## Homo sapiens Insulin-like growth factor 1 (IGF1)

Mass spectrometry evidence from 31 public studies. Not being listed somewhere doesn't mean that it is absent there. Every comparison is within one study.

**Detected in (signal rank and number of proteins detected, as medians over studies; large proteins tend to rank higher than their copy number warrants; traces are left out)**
- follicular fluid; #450 of 980 (1 study)
- blood plasma; #340 of 560 (9 studies, middle half 300 to 400)
- surgical drain fluid; #650 of 1700 (1 study)
- aortic valve; #1300 of 3800 (1 study)
- bronchoalveolar lavage fluid; #1100 of 2000 (1 study)
- metastatic pancreatic ductal adenocarcinoma tumor; #2400 of 7000 (1 study)
- CD4+CCR6+ T cells; #2900 of 5000 (1 study)
- microglia; #3700 of 7200 (1 study)
- colorectal tumor; #5000 of 10000 (1 study)
- Merkel cell carcinoma xenograft tumor (Homo sapiens with Mus musculus); #6200 of 11000 (1 study)

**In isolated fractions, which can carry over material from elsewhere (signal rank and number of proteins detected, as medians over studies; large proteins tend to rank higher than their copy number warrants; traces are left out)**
- tumoroids, culture medium; #210 of 760 (1 study)
- brain microvascular endothelial cells, extracellular vesicles; #300 of 1500 (1 study)
- blood serum, depleted of abundant proteins; #240 of 910 (2 studies, 200 to 290)
- blood plasma, depleted of abundant proteins; #510 of 2600 (2 studies, 370 to 660)
- colorectal cancer organoids, culture medium; #920 of 3700 (1 study)
- SW480 cells, culture medium; #1400 of 5100 (1 study)

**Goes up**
- 4 months after COVID-19 vs acute phase [serum from human adults depleted of abundant proteins]: 4.2× (n=16)

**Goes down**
- HSL siRNA knockdown vs control GFP siRNA [conditioned medium of human adipocytes differentiated in culture from adipose-derived stem cells]: 1.5× (n=8)
- COVID-19 patients vs healthy controls [high-abundance-protein-depleted serum from adult humans]: 1.7× (n=7)
- 3 months postpartum vs third trimester of pregnancy [serum from mothers in a mother-infant cohort]: 2.5× (n=22)
- LYN knockout vs wild type [secreted proteins in serum-free conditioned medium of human HS-5 bone marrow stromal cells]: quantified only in LYN WT (n=3)
- 10 µM TBBPA vs DMSO (8 days) [in vitro differentiated human SGBS adipocytes]: quantified only in DMSO 8 days (n=4)